Meiotic recombination protein rec14 (rec14) in Schizosaccharomyces pombe

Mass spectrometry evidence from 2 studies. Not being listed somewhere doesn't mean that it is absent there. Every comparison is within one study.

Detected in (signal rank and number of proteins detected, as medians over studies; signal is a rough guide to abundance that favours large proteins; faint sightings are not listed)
• cultured cells [rank 2400 of 3600 (1 study)]

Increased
• thiamine (4 h, slp1 repression) vs 0 h [fission yeast p41-nmt1:slp1 cells grown in EMM]: 1.6× (n=4)
• thiamine (6 h, slp1 repression) vs 0 h [fission yeast p41-nmt1:slp1 cells grown in EMM]: 1.7× (n=4)